Title: Cell division protein FtsA (ftsA), Akkermansia muciniphila [B2ULV3]

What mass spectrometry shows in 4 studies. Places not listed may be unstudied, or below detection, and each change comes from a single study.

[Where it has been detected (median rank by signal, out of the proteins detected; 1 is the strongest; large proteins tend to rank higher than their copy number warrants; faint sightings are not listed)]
  cultured cells; rank 490 of 1400 (3 studies, 430 to 570)

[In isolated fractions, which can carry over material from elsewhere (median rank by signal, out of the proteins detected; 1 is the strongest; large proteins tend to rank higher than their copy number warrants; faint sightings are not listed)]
  cultured cells, extracellular vesicles; rank 220 of 1200 (1 study)

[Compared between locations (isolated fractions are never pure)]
  extracellular vesicles vs EV-free supernatant — secreted fractions of Akkermansia muciniphila culture medium — 3.8-fold higher (n=3)